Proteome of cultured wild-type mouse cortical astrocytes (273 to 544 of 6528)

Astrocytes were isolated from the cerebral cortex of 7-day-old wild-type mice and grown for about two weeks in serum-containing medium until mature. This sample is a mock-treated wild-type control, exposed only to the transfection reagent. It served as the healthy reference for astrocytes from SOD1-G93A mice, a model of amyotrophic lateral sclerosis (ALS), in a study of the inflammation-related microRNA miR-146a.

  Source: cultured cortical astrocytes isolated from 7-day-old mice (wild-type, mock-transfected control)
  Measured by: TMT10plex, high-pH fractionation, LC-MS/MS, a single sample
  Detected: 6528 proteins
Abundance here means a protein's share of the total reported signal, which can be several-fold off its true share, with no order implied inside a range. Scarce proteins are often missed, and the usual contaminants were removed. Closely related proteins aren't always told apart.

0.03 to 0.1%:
Acetoacetyl-CoA synthetase (Aacs); ATP-binding cassette sub-family D member 3 (Abcd3); ATP-binding cassette sub-family E member 1 (Abce1); Acetyl-CoA carboxylase 1 (Acaca); Complex I assembly factor ACAD9, mitochondrial (Acad9); Long-chain-specific acyl-CoA dehydrogenase, mitochondrial (ACADL); Medium-chain specific acyl-CoA dehydrogenase, mitochondrial (Acadm); Very long-chain specific acyl-CoA dehydrogenase, mitochondrial (Acadvl); Acetyl-CoA acetyltransferase, mitochondrial (Acat1); Actin-related protein 2 (Actr2); Alcohol dehydrogenase class-3 (Adh5); Adenosine kinase (Adk); Adenylosuccinate synthetase isozyme 2 (ADSS); Afadin (Afdn); Mitochondrial inner membrane m-AAA protease component AFG3L2 (Afg3l2); Adenosylhomocysteinase (Ahcy); Adenylate kinase isoenzyme 1 (Ak1); Aldo-keto reductase family 1 member B1 (Akr1b1); Aldehyde dehydrogenase, mitochondrial (Aldh2); Alpha-aminoadipic semialdehyde dehydrogenase (Aldh7a1); Fructose-bisphosphate aldolase (ALDOA); Ankyrin-2 (Ank2); AP-2 complex subunit alpha-1 (Ap2a1); AP-3 complex subunit delta-1 (Ap3d1).
Rho GTPase-activating protein 5 (Arhgap5); Aspartyl/asparaginyl beta-hydroxylase (ASPH); Bifunctional purine biosynthesis protein ATIC (Atic); Atlastin-3 (ATL3); V-type proton ATPase catalytic subunit A (Atp6v1a); V-type proton ATPase subunit B, brain isoform (Atp6v1b2); V-type proton ATPase subunit E 1 (Atp6v1e1); B-cell receptor-associated protein 31 (Bcap31); Dual E2 ubiquitin-conjugating enzyme/E3 ubiquitin-protein ligase BIRC6 (Birc6); Basic leucine zipper and W2 domain-containing protein 1 (BZW1); Calpain-1 catalytic subunit (Capn1); Cysteine--tRNA ligase, cytoplasmic (Cars1); Peripheral plasma membrane protein CASK (CASK); Caveolin-1 (Cav1); Caveolae-associated protein 1 (Cavin1); T-complex protein 1 subunit beta (Cct2); Serine/threonine-protein kinase MRCK beta (Cdc42bpb); Chromodomain-helicase-DNA-binding protein 4 (CHD4); Chloride intracellular channel protein (CLIC1); Cytosolic non-specific dipeptidase (Cndp2); Calponin-1 (Cnn1); Calponin-2 (Cnn2); 2',3'-cyclic-nucleotide 3'-phosphodiesterase (Cnp); Coatomer subunit beta (Copb1).
Coatomer subunit gamma-1 (Copg1); Coronin-1C (Coro1c); Coactosin-like protein (COTL1); Ceruloplasmin (CP); Copine-1 (Cpne1); Carnitine O-palmitoyltransferase 1, liver isoform (Cpt1a); Carnitine O-palmitoyltransferase 2, mitochondrial (Cpt2); Alpha-crystallin B chain (Cryab); Exportin-2 (Cse1l); Catenin alpha-1 (Ctnna1); CTP synthase 1 (Ctps1); Cathepsin B (Ctsb); Cathepsin D (Ctsd); Cullin-1 (Cul1); Cullin-2 (Cul2); Cullin-3 (Cul3); Cullin-5 (Cul5); Cytoplasmic FMR1-interacting protein 1 (Cyfip1); Acyl-CoA-binding protein (Dbi); Dynactin 2 (DCTN2); N(G),N(G)-dimethylarginine dimethylaminohydrolase 1 (Ddah1); Probable ATP-dependent RNA helicase DDX46 (Ddx46); Probable ATP-dependent RNA helicase DDX5 (Ddx5); Dihydrolipoyllysine-residue acetyltransferase component of pyruvate dehydrogenase complex, mitochondrial (Dlat).
Dihydrolipoyl dehydrogenase, mitochondrial (Dld); DnaJ (Hsp40) homolog, subfamily C, member 3 (DNAJC3); Dynamin-1-like protein (Dnm1l); Dynamin-2 (Dnm2); Dedicator of cytokinesis protein 1 (Dock1); Dedicator of cytokinesis protein 5 (Dock5); Dipeptidyl peptidase 3 (Dpp3); Dihydropyrimidinase-related protein 3 (DPYSL3); Cytoplasmic dynein 1 intermediate chain 2 (DYNC1I2); Dysferlin (DYSF); Delta(3,5)-Delta(2,4)-dienoyl-CoA isomerase, mitochondrial (Ech1); 116 kDa U5 small nuclear ribonucleoprotein component (EFTUD2); EH domain-containing protein 1 (EHD1); Eukaryotic translation initiation factor 2 subunit 1 (Eif2s1); Eukaryotic translation initiation factor 3 subunit B (Eif3b); Eukaryotic translation initiation factor 3 subunit C (Eif3c); Eukaryotic translation initiation factor 3 subunit L (Eif3l); Eukaryotic translation initiation factor 4 gamma 1 (EIF4G1); ER membrane protein complex subunit 1 (Emc1); Band 4.1-like protein 3 (Epb41l3); Erlin-2 (Erlin2); S-formylglutathione hydrolase (ESD); Electron transfer flavoprotein subunit alpha, mitochondrial (Etfa); Electron transfer flavoprotein-ubiquinone oxidoreductase, mitochondrial (Etfdh).
Fatty acid-binding protein 5 (Fabp5); Phenylalanine--tRNA ligase beta subunit (Farsb); Fumarate hydratase, mitochondrial (Fh); Four and a half LIM domains protein 2 (Fhl2); Peptidyl-prolyl cis-trans isomerase FKBP9 (Fkbp9); Trifunctional purine biosynthetic protein adenosine-3 (Gart); Rab GDP dissociation inhibitor alpha (Gdi1); Glyoxalase domain-containing protein 4 (Glod4); Protein Gm20425 (GM20425); Glutathione S-transferase Mu 5 (Gstm5); Hydroxyacyl-coenzyme A dehydrogenase, mitochondrial (Hadh); Trifunctional enzyme subunit beta, mitochondrial (Hadhb); Histidine--tRNA ligase, cytoplasmic (Hars1); Hepatocyte growth factor-regulated tyrosine kinase substrate (HGS); Histone H4 (Hist2h4); Signal peptide peptidase (Hm13); Heterogeneous nuclear ribonucleoprotein A3 (HNRNPA3); Heterogeneous nuclear ribonucleoprotein F (Hnrnpf); Heterogeneous nuclear ribonucleoprotein K (HNRNPK); Heterogeneous nuclear ribonucleoprotein L (HNRNPL); Heterogeneous nuclear ribonucleoprotein M (Hnrnpm); Heat shock-related 70 kDa protein 2 (Hspa2); Heat shock protein beta-1 (Hspb1); 60 kDa heat shock protein, mitochondrial (Hspd1).
E3 ubiquitin-protein ligase HUWE1 (HUWE1); Hypoxia up-regulated protein 1 (Hyou1); Isoleucine--tRNA ligase, mitochondrial (Iars2); Isocitrate dehydrogenase [NADP], mitochondrial (Idh2); Isocitrate dehydrogenase [NAD] subunit alpha, mitochondrial (Idh3a); Scaffold protein ILK (Ilk); Importin-4 (Ipo4); Importin-9 (IPO9); Ras GTPase-activating-like protein IQGAP2 (Iqgap2); Integrin alpha-3 (Itga3); Integrin alpha-V (ITGAV); Lysine--tRNA ligase (KARS); Kinesin light chain 1 (KLC1); Plastin-2 (Lcp1); LIM domain and actin-binding protein 1 (Lima1); Lamin-B1 (Lmnb1); Low-density lipoprotein receptor-related protein 2 (Lrp2); Alpha-2-macroglobulin receptor-associated protein (Lrpap1); Leukotriene A-4 hydrolase (Lta4h); Methionine--tRNA ligase, cytoplasmic (MARS); Matrin 3 (MATR3); NADP-dependent malic enzyme (Me1); Malectin (MLEC); Multiple PDZ domain protein (MPDZ).
Myosin phosphatase Rho-interacting protein (Mprip); Serine/threonine-protein kinase mTOR (Mtor); Myosin-11 (MYH11); Myosin-14 (MYH14); Myo18a protein (MYO18A); Unconventional myosin-Id (Myo1d); Unconventional myosin-Ie (Myo1e); N-acetylneuraminate-9-phosphate synthase (Nans); Asparagine--tRNA ligase, cytoplasmic (Nars1); Neural cell adhesion molecule 1 (NCAM1); NADH dehydrogenase [ubiquinone] flavoprotein 1, mitochondrial (NDUFV1); Nexilin (NEXN); Na(+)/H(+) exchange regulatory cofactor NHE-RF1 (Nherf1); BOS complex subunit NOMO1 (Nomo1); Non-POU domain-containing octamer-binding protein (Nono); NAD(P)H dehydrogenase [quinone] 1 (NQO1); Nuclear mitotic apparatus protein 1 (Numa1); 2-oxoglutarate dehydrogenase complex component E1 (Ogdh); Succinyl-CoA:3-ketoacid coenzyme A transferase 1, mitochondrial (Oxct1); Proliferation-associated protein 2G4 (Pa2g4); Polyadenylate-binding protein 1 (Pabpc1); Platelet-activating factor acetylhydrolase IB subunit beta (Pafah1b1); Bifunctional phosphoribosylaminoimidazole carboxylase/phosphoribosylaminoimidazole succinocarboxamide synthetase (Paics); Palladin (Palld).
Protein mono-ADP-ribosyltransferase PARP3 (Parp3); Propionyl-CoA carboxylase alpha chain, mitochondrial (PCCA); Pyruvate dehydrogenase E1 component subunit alpha, somatic form, mitochondrial (Pdha1); PDZ and LIM domain protein 7 (Pdlim7); ATP-dependent 6-phosphofructokinase, muscle type (Pfkm); Prohibitin-2 (Phb2); Phosphatidylinositol transfer protein alpha isoform (Pitpna); Phospholipase A-2-activating protein (Plaa); 1-phosphatidylinositol 4,5-bisphosphate phosphodiesterase beta-3 (Plcb3); Procollagen-lysine,2-oxoglutarate 5-dioxygenase 2 (PLOD2); NADPH--cytochrome P450 reductase (Por); Protein phosphatase 1 regulatory subunit 12A (Ppp1r12a); Peroxiredoxin-5, mitochondrial (Prdx5); Proteasome subunit alpha type-3 (Psma3); Proteasome subunit alpha type-6 (Psma6); 26S proteasome regulatory subunit 4 (Psmc1); 26S proteasome regulatory subunit 7 (Psmc2); 26S proteasome regulatory subunit 8 (Psmc5); 26S proteasome regulatory subunit 10B (Psmc6); 26S proteasome non-ATPase regulatory subunit 12 (Psmd12); 26S proteasome non-ATPase regulatory subunit 13 (PSMD13); 26S proteasome non-ATPase regulatory subunit 6 (Psmd6); Inactive tyrosine-protein kinase 7 (Ptk7); Tyrosine-protein phosphatase non-receptor type 11 (Ptpn11).
Poly(U)-binding-splicing factor PUF60 (Puf60); Glutamine--tRNA ligase (Qars1); Ras-related protein Rab-7a (Rab7a); Small ribosomal subunit protein RACK1 (Rack1); Ankycorbin (Rai14); Rap1 GTPase-GDP dissociation stimulator 1 (Rap1gds1); Arginine--tRNA ligase, cytoplasmic (Rars1); Reticulocalbin-1 (Rcn1); Reticulocalbin-2 (Rcn2); Radixin (Rdx); E3 ubiquitin-protein ligase RNF213 (Rnf213); Ribonuclease inhibitor (Rnh1); 60S ribosomal protein L10 (RPL10); Large ribosomal subunit protein uL13 (Rpl13a); Large ribosomal subunit protein eL14 (Rpl14); Ribosomal protein L19 (RPL19); Large ribosomal subunit protein eL21 (Rpl21); Large ribosomal subunit protein uL30 (Rpl7); Large ribosomal subunit protein uL2 (Rpl8); 40S ribosomal protein S16 (RPS16); Small ribosomal subunit protein eS6 (Rps6); Small ribosomal subunit protein uS4 (Rps9); Ras suppressor protein 1 (Rsu1); RNA-splicing ligase RtcB homolog (Rtcb).
Reticulon (RTN1); Reticulon-4 (Rtn4); RuvB-like helicase (RUVBL2); Protein S100-A6 (S100a6); Deoxynucleoside triphosphate triphosphohydrolase SAMHD1 (Samhd1); Serine--tRNA ligase, cytoplasmic (Sars1); Ribosome maturation protein SBDS (Sbds); Secretory carrier-associated membrane protein 3 (SCAMP3); Succinate dehydrogenase [ubiquinone] flavoprotein subunit, mitochondrial (Sdha); Protein transport protein Sec23A (SEC23A); Septin-2 (SEPT2); Splicing factor 3B subunit 3 (Sf3b3); Splicing factor, proline- and glutamine-rich (Sfpq); ADP/ATP translocase 2 (Slc25a5); Structural maintenance of chromosomes protein 2 (Smc2); U1 small nuclear ribonucleoprotein 70 kDa (Snrnp70); Superoxide dismutase [Cu-Zn] (Sod1); Sorbin and SH3 domain-containing protein 2 (SORBS2); Sortilin-related receptor (Sorl1); Signal peptidase complex subunit 2 (SPCS2); Sulfide:quinone oxidoreductase, mitochondrial (SQRDL); Lupus La protein homolog (Ssb); Hsc70-interacting protein (St13); Transgelin-2 (Tagln2).
Threonine--tRNA ligase 1, cytoplasmic (Tars1); T-complex protein 1 subunit alpha (Tcp1); Protein-glutamine gamma-glutamyltransferase 2 (Tgm2); Thimet oligopeptidase (THOP1); Thyroid hormone receptor-associated protein 3 (Thrap3); Transmembrane emp24 domain trafficking protein 2 (TMED2); Mitochondrial import receptor subunit TOM70 (Tomm70); DNA topoisomerase 1 (Top1); Triosephosphate isomerase (Tpi1); Transcription intermediary factor 1-beta (Trim28); Elongation factor Tu, mitochondrial (Tufm); SUMO-activating enzyme subunit 2 (Uba2); Ubiquitin-like modifier-activating enzyme 6 (UBA6); UDP-glucose 6-dehydrogenase (Ugdh); Protein unc-45 homolog A (Unc45a); Cytochrome b-c1 complex subunit 2, mitochondrial (Uqcrc2); General vesicular transport factor p115 (Uso1); Ubiquitin carboxyl-terminal hydrolase 47 (Usp47); Ubiquitin carboxyl-terminal hydrolase 5 (Usp5); Valine--tRNA ligase (VARS); Non-selective voltage-gated ion channel VDAC1 (Vdac1); Voltage-dependent anion-selective channel protein 2 (VDAC2); Protein Vdac3-ps1 (VDAC3); VPS35 endosomal protein-sorting factor-like (Vps35l).
von Willebrand factor A domain-containing protein 8 (Vwa8); Serine/threonine-protein kinase WNK1 (Wnk1); X-prolyl aminopeptidase (Aminopeptidase P) 1, soluble, isoform CRA_b (XPNPEP1); Exportin-1 (Xpo1); Tyrosine--tRNA ligase (YARS); 14-3-3 protein gamma (YWHAG); 14-3-3 protein theta (YWHAQ); Zyxin (Zyx).